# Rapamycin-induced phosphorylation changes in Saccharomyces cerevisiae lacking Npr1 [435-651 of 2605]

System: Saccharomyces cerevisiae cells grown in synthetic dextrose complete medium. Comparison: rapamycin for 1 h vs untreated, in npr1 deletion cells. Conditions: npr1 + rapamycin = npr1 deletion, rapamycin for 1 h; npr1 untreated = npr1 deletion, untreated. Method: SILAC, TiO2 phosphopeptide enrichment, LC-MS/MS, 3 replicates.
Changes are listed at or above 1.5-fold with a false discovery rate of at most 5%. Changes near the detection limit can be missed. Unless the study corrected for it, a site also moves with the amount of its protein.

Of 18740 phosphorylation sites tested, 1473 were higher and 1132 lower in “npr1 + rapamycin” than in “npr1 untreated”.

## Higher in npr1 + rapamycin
- Trehalose synthase complex regulatory subunit TSL1 (TSL1 S147) [P38427]	3.4x, 3/3 agree
- Serine/threonine-protein kinase KIN82 (KIN82 S244) [P25341]	3.4x, 2/2 agree
- Dicarboxylic amino acid permease (DIP5 T10) [P53388]	3.4x, 3/3 agree
- ISWI chromatin-remodeling complex ATPase ISW2 (ISW2 T1079) [Q08773]	3.3x, 3/3 agree
- Osmolarity two-component system protein SSK1 (SSK1 S668) [Q07084]	3.3x, 2/2 agree
- Nitrogen regulatory protein GLN3 (GLN3 S645) [P18494]	3.3x, 3/3 agree
- Transcriptional activator ARO80 (ARO80 S156) [Q04052]	3.3x, 2/2 agree
- DNA topoisomerase 2 (TOP2 T1250) [P06786]	3.3x, 3/3 agree
- F-actin capping regulator BSP1 (BSP1 S546) [Q06604]	3.3x, 2/2 agree
- Ingression protein 1 (INN1 S398) [P53901]	3.3x, 3/3 agree
- Phosphate metabolism protein 8 (PHM8 S292) [P40025]	3.3x, 3/3 agree
- ATP-dependent bile acid permease (YBT1 S973) [P32386]	3.3x, 3/3 agree
- Uncharacterized RNA-binding protein YGR250C (YGR250C Y479) [P53316]	3.3x, 2/2 agree
- Transcriptional activator protein DAL81 (DAL81 T968) [P21657]	3.3x, 3/3 agree
- DUB-associated factor 1 (DUF1 T693) [Q99247]	3.3x, 3/3 agree
- Cytosolic neutral trehalase (NTH1 T58) [P32356]	3.3x, 3/3 agree
- Serine/threonine-protein phosphatase 2B catalytic subunit A2 (CMP2 T31) [P14747]	3.3x, 3/3 agree
- Autophagy-related protein 31 (ATG31 S128) [Q12421]	3.3x, 3/3 agree
- Transcriptional regulatory protein GAT1 (GAT1 T369) [P43574]	3.3x, 3/3 agree
- Transcriptional regulatory protein GAT1 (GAT1 T297) [P43574]	3.3x, 3/3 agree
- Autophagy-related protein 9 (ATG9 S135) [Q12142]	3.3x, 3/3 agree
- DUB-associated factor 1 (DUF1 S724) [Q99247]	3.3x, 2/2 agree
- ATP-dependent RNA helicase DBP1 (DBP1 S12) [P24784]	3.2x, 2/2 agree
- Arginine permease CAN1 (CAN1 S66) [P04817]	3.2x, 3/3 agree
- Protein NSG2 (NSG2 S63) [P53898]	3.2x, 3/3 agree
- SMY2 homolog 2 (SYH1 T646) [Q02875]	3.2x, 2/2 agree
- Chromatin structure-remodeling complex subunit RSC2 (RSC2 T249) [Q06488]	3.2x, 3/3 agree
- Pyridoxamine 5'-phosphate oxidase homolog (YPR172W T103) [Q06608]	3.2x, 3/3 agree
- Stationary phase protein 4 (SPG4 S66) [Q04438]	3.2x, 2/2 agree
- AP-1-like transcription factor YAP4 (CIN5 S41) [P40917]	3.2x, 3/3 agree
- Actin-like protein ARP8 (ARP8 T237) [Q12386]	3.2x, 2/2 agree
- ATP-dependent helicase FUN30 (FUN30 T455) [P31380]	3.2x, 3/3 agree
- Protein phosphatase type 2A regulatory subunit RTS3 (RTS3 S192) [P53289]	3.2x, 3/3 agree
- Threonine synthase (THR4 S467) [P16120]	3.2x, 3/3 agree
- Polyphosphatidylinositol phosphatase INP53 (INP53 S454) [Q12271]	3.2x, 3/3 agree
- F-box protein COS111 (COS111 S441) [P38308]	3.2x, 3/3 agree
- Serine/threonine-protein kinase ATG1 (ATG1 S418) [P53104]	3.2x, 2/2 agree
- Protein SSD1 (SSD1 S489) [P24276]	3.2x, 3/3 agree
- ADP-ribosylation factor GTPase-activating protein GCS1 (GCS1 S174) [P35197]	3.2x, 3/3 agree
- Nucleus-vacuole junction protein 2 (NVJ2 S739) [Q06833]	3.2x, 2/2 agree
- Nutrient and stress factor 1 (USV1 S177) [Q12132]	3.2x, 3/3 agree
- DNA topoisomerase 2 (TOP2 S1307) [P06786]	3.1x, 2/2 agree
- Eukaryotic translation initiation factor 4B (TIF3 S380) [P34167]	3.1x, 2/2 agree
- Protein BNI1 (BNI1 S740 and/or S742) [P41832]	3.1x, 2/2 agree
- Nutrient and stress factor 1 (USV1 T29) [Q12132]	3.1x, 2/2 agree
- Synaptobrevin homolog YKT6 (YKT6 S176) [P36015]	3.1x, 3/3 agree
- Chromatin modification-related protein YNG2 (YNG2 S137) [P38806]	3.1x, 2/2 agree
- F(1)-ATPase inhibitor IF(1), mitochondrial (INH1 S23) [P01097]	3.1x, 3/3 agree
- Protein HOS4 (HOS4 S784) [P40480]	3.1x, 2/2 agree
- Ubiquitin carboxyl-terminal hydrolase 4 (DOA4 T502) [P32571]	3.1x, 3/3 agree
- Binder of USO1 and GRH1 protein 1 (BUG1 T292) [Q12191]	3.1x, 3/3 agree
- Protein NSG2 (NSG2 T60) [P53898]	3.1x, 3/3 agree
- Peptide transporter PTR2 (PTR2 S52) [P32901]	3.1x, 3/3 agree
- Protein HIR2 (HIR2 T460) [P32480]	3.1x, 3/3 agree
- Protein STB3 (STB3 T175) [Q12427]	3.1x, 3/3 agree
- AP-1-like transcription factor YAP4 (CIN5 S89) [P40917]	3.1x, 3/3 agree
- Aspartate--tRNA ligase, cytoplasmic (DPS1 S14) [P04802]	3.1x, 3/3 agree
- Uncharacterized protein YLR257W (YLR257W S238) [Q06146]	3.1x, 3/3 agree
- Nitrogen regulatory protein GLN3 (GLN3 S8) [P18494]	3.1x, 2/2 agree
- Uracil catabolism protein 2 (URC2 S686) [Q04411]	3.1x, 2/2 agree
- Uncharacterized protein YLR257W (YLR257W S131) [Q06146]	3.1x, 3/3 agree
- m7GpppN-mRNA hydrolase (DCP2 S730) [P53550]	3x, 2/2 agree
- Nitrogen network kinase 1 (NNK1 S203) [P36003]	3x, 2/2 agree
- Serine/threonine-protein phosphatase PP-Z1 (PPZ1 T235) [P26570]	3x, 2/2 agree
- ADP-ribose 1''-phosphate phosphatase (POA1 S59) [P38218]	3x, 3/3 agree
- SIT4-associating protein SAP185 (SAP185 S883) [P40856]	3x, 2/2 agree
- Proteasome subunit alpha type-5 (PUP2 S6) [P32379]	3x, 3/3 agree
- DNA damage-responsive transcriptional repressor RPH1 (RPH1 S557) [P39956]	3x, 3/3 agree
- ATP-dependent RNA helicase DED1 (DED1 S576) [P06634]	3x, 3/3 agree
- Uncharacterized protein YLR257W (YLR257W T44) [Q06146]	3x, 3/3 agree
- SMY2 homolog 2 (SYH1 S644) [Q02875]	3x, 3/3 agree
- Uncharacterized protein YLR177W (YLR177W S11) [Q06251]	3x, 2/2 agree
- General amino acid permease AGP1 (AGP1 S514) [P25376]	3x, 2/2 agree
- Arginine permease CAN1 (CAN1 S4) [P04817]	3x, 3/3 agree
- Protein SYG1 (SYG1 S859) [P40528]	3x, 3/3 agree
- Dual specificity protein kinase KNS1 (KNS1 S280) [P32350]	3x, 3/3 agree
- SWR1-complex protein 3 (SWC3 S13) [P31376]	3x, 3/3 agree
- Uncharacterized protein YLR257W (YLR257W S230) [Q06146]	3x, 3/3 agree
- Cytoplasmic 60S subunit biogenesis factor REI1 (REI1 S106) [P38344]	3x, 3/3 agree
- Protein SSD1 (SSD1 S278) [P24276]	3x, 3/3 agree
- Autophagy-related protein 11 (ATG11 S617) [Q12527]	2.9x, 2/2 agree
- Inositol hexakisphosphate and diphosphoinositol-pentakisphosphate kinase (VIP1 S1111) [Q06685]	2.9x, 2/2 agree
- Protein DAL82 (DAL82 S103) [P21705]	2.9x, 2/2 agree
- Protein SDA1 (SDA1 T643) [P53313]	2.9x, 3/3 agree
- Dicarboxylic amino acid permease (DIP5 S18) [P53388]	2.9x, 3/3 agree
- General transcriptional corepressor CYC8 (CYC8 S815) [P14922]	2.9x, 3/3 agree
- AN1-type zinc finger protein TMC1 (TMC1 S64) [Q08422]	2.9x, 3/3 agree
- Phosphoglucomutase 2 (PGM2 S2) [P37012]	2.9x, 2/2 agree
- Sterol uptake control protein 2 (UPC2 T122) [Q12151]	2.9x, 3/3 agree
- Autophagy-related protein 13 (ATG13 S360) [Q06628]	2.9x, 3/3 agree
- Periodic tryptophan protein 1 (PWP1 S263) [P21304]	2.9x, 3/3 agree
- Transcription initiation factor IIF subunit alpha (TFG1 T673) [P41895]	2.9x, 3/3 agree
- 66 kDa U4/U6.U5 small nuclear ribonucleoprotein component (SNU66 S168) [Q12420]	2.9x, 2/2 agree
- Protein STU1 (STU1 S1001) [P38198]	2.9x, 3/3 agree
- Cytoplasmic tRNA 2-thiolation protein 2 (NCS2 S177) [P53923]	2.8x, 3/3 agree
- Citrate synthase, peroxisomal (CIT2 S21) [P08679]	2.8x, 2/2 agree
- Protein BRE4 (BRE4 S9) [Q07660]	2.8x, 3/3 agree
- Negative regulator of sporulation MDS3 (MDS3 S950) [P53094]	2.8x, 2/2 agree
- Protein phosphatase type 2A regulatory subunit RTS3 (RTS3 S261) [P53289]	2.8x, 2/2 agree
- Protein SIP5 (SIP5 S428) [P40210]	2.8x, 2/2 agree
- Uncharacterized protein YGR126W (YGR126W T49) [P53274]	2.8x, 2/2 agree
- Eukaryotic initiation factor 4F subunit p130 (TIF4632 T196) [P39936]	2.8x, 3/3 agree
- Succinate dehydrogenase assembly factor 4, mitochondrial (SDH8 T60) [P38345]	2.8x, 3/3 agree
- ADP-ribosylation factor GTPase-activating protein GCS1 (GCS1 S157) [P35197]	2.8x, 3/3 agree
- t-SNARE VTI1 (VTI1 S110) [Q04338]	2.8x, 3/3 agree
- Oxysterol-binding protein homolog 2 (OSH2 T494) [Q12451]	2.8x, 2/2 agree
- DNA damage-responsive transcriptional repressor RPH1 (RPH1 S555) [P39956]	2.8x, 2/2 agree
- CDC48-associated ubiquitin-like/zinc finger protein 1 (CUZ1 S74) [P53899]	2.8x, 3/3 agree
- Vacuolar amino acid transporter 1 (AVT1 S187) [P47082]	2.8x, 3/3 agree

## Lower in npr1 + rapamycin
- Altered inheritance of mitochondria protein 20 (AIM20 T72) [P40451]	2.9x, 2/2 agree
- Vacuolar transporter chaperone 3 complex subunit 3 (VTC3 S589) [Q02725]	2.9x, 2/2 agree
- Nitrogen regulatory protein GLN3 (GLN3 S257) [P18494]	2.9x, 2/2 agree
- Extender of the chronological lifespan protein 1 (ECL1 S19) [P48235]	2.9x, 3/3 agree
- Protein LST4 (LST4 S547) [P34239]	2.9x, 3/3 agree
- D-3-phosphoglycerate dehydrogenase 2 (SER33 S22) [P40510]	2.9x, 3/3 agree
- F-box protein MET30 (MET30 S71) [P39014]	2.9x, 3/3 agree
- Protein SCD5 (SCD5 S338) [P34758]	2.9x, 2/2 agree
- Phosphate system positive regulatory protein PHO4 (PHO4 S243) [P07270]	2.9x, 3/3 agree
- E3 ubiquitin-protein ligase UBR1 (UBR1 S292) [P19812]	2.9x, 3/3 agree
- Zinc finger protein MSN4 (MSN4 S373) [P33749]	2.8x, 3/3 agree
- DNA replication licensing factor MCM3 (MCM3 T791) [P24279]	2.8x, 3/3 agree
- ATP-dependent DNA helicase RRM3 (RRM3 S125) [P38766]	2.8x, 3/3 agree
- Laminarase-resistance protein LRE1 (LRE1 S371) [P25579]	2.8x, 3/3 agree
- Nucleus-vacuole junction protein 1 (NVJ1 S250) [P38881]	2.8x, 3/3 agree
- SNF1-activating kinase 1 (SAK1 S737) [P38990]	2.8x, 3/3 agree
- Dual specificity protein phosphatase PPS1 (PPS1 S173) [P38148]	2.8x, 3/3 agree
- Serine/threonine-protein kinase HAL5 (HAL5 S68) [P38970]	2.8x, 3/3 agree
- Transcriptional regulatory protein DOT6 (DOT6 S558) [P40059]	2.8x, 3/3 agree
- Protein GVP36 (GVP36 S2) [P40531]	2.8x, 3/3 agree
- Vacuolar amino acid transporter 4 (AVT4 T3) [P50944]	2.8x, 2/2 agree
- GID complex subunit 1 (VID30 S752) [P53076]	2.8x, 2/2 agree
- Purine-cytosine permease FCY2 (FCY2 S23) [P17064]	2.8x, 2/2 agree
- U3 small nucleolar RNA-associated protein 18 (UTP18 S213) [P40362]	2.8x, 3/3 agree
- DNA damage-responsive transcriptional repressor RPH1 (RPH1 S575) [P39956]	2.8x, 3/3 agree
- Something about silencing protein 10 (SAS10 S339) [Q12136]	2.8x, 3/3 agree
- Zinc-regulated transporter 2 (ZRT2 T219) [Q12436]	2.8x, 3/3 agree
- ABC transporter ATP-binding protein ARB1 (ARB1 T345) [P40024]	2.8x, 2/2 agree
- Target of rapamycin complex 1 subunit TCO89 (TCO89 S427) [Q08921]	2.8x, 2/2 agree
- Ribosome biogenesis protein BMS1 (BMS1 S406) [Q08965]	2.7x, 2/2 agree
- Ubiquitin carboxyl-terminal hydrolase 3 (UBP3 S238) [Q01477]	2.7x, 2/2 agree
- Transcriptional regulatory protein DOT6 (DOT6 S576) [P40059]	2.7x, 2/2 agree
- Metal resistance protein YCF1 (YCF1 T911) [P39109]	2.7x, 3/3 agree
- SNF1 protein kinase subunit beta-1 (SIP1 S397) [P32578]	2.7x, 2/2 agree
- mRNA stability protein IGO2 (IGO2 S10) [Q9P305]	2.7x, 3/3 agree
- Transcriptional regulatory protein DOT6 (DOT6 S456) [P40059]	2.7x, 3/3 agree
- Protein STB3 (STB3 S350) [Q12427]	2.7x, 2/2 agree
- Nucleolar protein 12 (NOP12 S126) [Q08208]	2.7x, 3/3 agree
- Serine/threonine-protein kinase YPK3 (YPK3 T82) [P38070]	2.7x, 3/3 agree
- Protein HBT1 (HBT1 S506) [Q07653]	2.7x, 2/2 agree
- Protein MAM3 (MAM3 S532) [Q12296]	2.7x, 3/3 agree
- Nitrogen network kinase 1 (NNK1 T647) [P36003]	2.7x, 3/3 agree
- Protein HPH1 (FRT1 T87) [Q99332]	2.7x, 3/3 agree
- Serine/threonine-protein kinase ATG1 (ATG1 S677) [P53104]	2.7x, 3/3 agree
- 30 kDa heat shock protein (HSP30 S308) [P25619]	2.7x, 3/3 agree
- General negative regulator of transcription subunit 5 (NOT5 T281) [Q12514]	2.6x, 3/3 agree
- Pescadillo homolog (NOP7 S560) [P53261]	2.6x, 2/2 agree
- Restriction of telomere capping protein 1 (RTC1 S1041) [Q08281]	2.6x, 3/3 agree
- ARF guanine-nucleotide exchange factor 2 (GEA2 S317) [P39993]	2.6x, 3/3 agree
- Probable glucose transporter HXT5 (HXT5 S19) [P38695]	2.6x, 3/3 agree
- Restriction of telomere capping protein 1 (RTC1 S1142) [Q08281]	2.6x, 3/3 agree
- Cyclin-dependent kinase inhibitor FAR1 (FAR1 S134) [P21268]	2.6x, 2/2 agree
- Protein HBT1 (HBT1 S363) [Q07653]	2.6x, 3/3 agree
- Uncharacterized protein YLR363W-A (YLR363W-A S51) [Q3E747]	2.6x, 3/3 agree
- GTPase-activating protein GYP1 (GYP1 S69) [Q08484]	2.6x, 3/3 agree
- Purine-cytosine permease FCY2 (FCY2 S18) [P17064]	2.6x, 3/3 agree
- SRP-independent targeting protein 1 (SND1 S392) [Q04007]	2.6x, 3/3 agree
- Serine/threonine-protein phosphatase PPQ (PPQ1 S202) [P32945]	2.6x, 3/3 agree
- Pre-rRNA-processing protein ESF1 (ESF1 S225) [Q06344]	2.6x, 3/3 agree
- Serine/threonine-protein kinase KSP1 (KSP1 S908) [P38691]	2.6x, 3/3 agree
- Eukaryotic peptide chain release factor subunit 1 (SUP45 T84) [P12385]	2.6x, 3/3 agree
- Restriction of telomere capping protein 1 (RTC1 S1036) [Q08281]	2.6x, 3/3 agree
- Protein transport protein SEC31 (SEC31 S974) [P38968]	2.6x, 3/3 agree
- Serine/threonine-protein kinase YPK3 (YPK3 S519) [P38070]	2.6x, 3/3 agree
- Vacuolar protein sorting-associated protein 54 (VPS54 S66) [Q12071]	2.6x, 2/2 agree
- Deadenylation-dependent mRNA-decapping factor PAT1 (PAT1 S78) [P25644]	2.5x, 3/3 agree
- Serine/threonine-protein phosphatase PPQ (PPQ1 S207) [P32945]	2.5x, 2/2 agree
- Factor arrest protein 11 (FAR11 S72) [P53917]	2.5x, 3/3 agree
- Serine/threonine-protein kinase YPK3 (YPK3 S94) [P38070]	2.5x, 3/3 agree
- General negative regulator of transcription subunit 5 (NOT5 T279) [Q12514]	2.5x, 3/3 agree
- Transcription initiation factor IIB (SUA7 S83) [P29055]	2.5x, 2/2 agree
- Zinc finger protein GIS2 (GIS2 S114) [P53849]	2.5x, 3/3 agree
- Magnesium transporter ALR1 (ALR1 S214) [Q08269]	2.5x, 3/3 agree
- S-methylmethionine permease 1 (MMP1 S23) [Q12372]	2.5x, 3/3 agree
- Regulator of calcineurin 2 (RCN2 S157) [Q12044]	2.5x, 3/3 agree
- Eukaryotic translation initiation factor 5B (FUN12 T289) [P39730]	2.5x, 2/2 agree
- Transcriptional regulatory protein DOT6 (DOT6 S368) [P40059]	2.5x, 2/2 agree
- Uncharacterized protein YJR056C (YJR056C S221) [P47115]	2.5x, 3/3 agree
- Uridine permease (FUI1 S6) [P38196]	2.5x, 2/2 agree
- NAD(+) kinase (UTR1 S519) [P21373]	2.5x, 2/2 agree
- Uncharacterized protein YJR056C (YJR056C S223) [P47115]	2.5x, 3/3 agree
- Vacuole transporter chaperone complex subunit 5 (VTC5 S316) [P38966]	2.5x, 3/3 agree
- Protein SLA2 (SLA2 S313) [P33338]	2.5x, 3/3 agree
- Myb-like DNA-binding protein BAS1 (BAS1 S388) [P22035]	2.5x, 2/2 agree
- DNA repair protein RAD1 (RAD1 S579) [P06777]	2.5x, 2/2 agree
- Protein SLA2 (SLA2 T296) [P33338]	2.5x, 3/3 agree
- Heat shock protein 60, mitochondrial (HSP60 S141) [P19882]	2.5x, 2/2 agree
- Target of rapamycin complex 1 subunit TCO89 (TCO89 S722) [Q08921]	2.5x, 3/3 agree
- Regulatory protein SWI4 (SWI4 Y810) [P25302]	2.5x, 2/2 agree
- Transcription factor IIIA (PZF1 S28) [P39933]	2.5x, 3/3 agree
- Transcriptional regulatory protein DOT6 (DOT6 S491) [P40059]	2.5x, 3/3 agree
- Transcriptional regulatory protein TOD6 (TOD6 S341) [P34219]	2.5x, 3/3 agree
- Nuclear fusion protein FUS1 (FUS1 T281) [P11710]	2.5x, 3/3 agree
- m7GpppN-mRNA hydrolase (DCP2 S320) [P53550]	2.4x, 2/2 agree
- Ubiquitin-like-specific protease 2 (ULP2 S795) [P40537]	2.4x, 3/3 agree
- Ubiquitin carboxyl-terminal hydrolase 1 (UBP1 S654) [P25037]	2.4x, 2/2 agree
- Target of rapamycin complex 1 subunit TCO89 (TCO89 T82) [Q08921]	2.4x, 2/2 agree
- DNA-directed RNA polymerase I subunit RPA135 (RPA135 S1116) [P22138]	2.4x, 2/2 agree
- Glutamine sensor PIB2 (PIB2 S402) [P53191]	2.4x, 2/2 agree
- 60S ribosomal subunit assembly/export protein LOC1 (LOC1 S24) [P43586]	2.4x, 2/2 agree
- E3 ubiquitin-protein ligase UBR1 (UBR1 S296) [P19812]	2.4x, 3/3 agree
- Metal resistance protein YCF1 (YCF1 S863) [P39109]	2.4x, 2/2 agree
- Origin recognition complex subunit 2 (ORC2 T174) [P32833]	2.4x, 3/3 agree
- Vacuolar amino acid transporter 4 (AVT4 S183) [P50944]	2.4x, 3/3 agree
- Vacuolar membrane-associated protein IML1 (IML1 S1290) [P47170]	2.4x, 3/3 agree
- Vacuolar membrane-associated protein IML1 (IML1 S1287) [P47170]	2.4x, 3/3 agree
- Transcriptional regulatory protein DOT6 (DOT6 S247) [P40059]	2.4x, 3/3 agree
- SNF1 protein kinase subunit beta-1 (SIP1 S91) [P32578]	2.4x, 2/2 agree